**LSM1 (U6 snRNA-associated Sm-like protein LSm1) in Gallus gallus**

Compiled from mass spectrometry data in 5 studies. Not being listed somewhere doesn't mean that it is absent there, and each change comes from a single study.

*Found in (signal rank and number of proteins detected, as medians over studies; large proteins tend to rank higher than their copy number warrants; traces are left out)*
- DT40 cells: rank 1900 of 4100 (1 study)
- midbrain: rank 2300 of 5800 (1 study)
- chondrogenic micromass culture: rank 2700 of 5900 (1 study)
- liver: rank 2600 of 5300 (1 study)
- brain: rank 3000 of 6300 (1 study)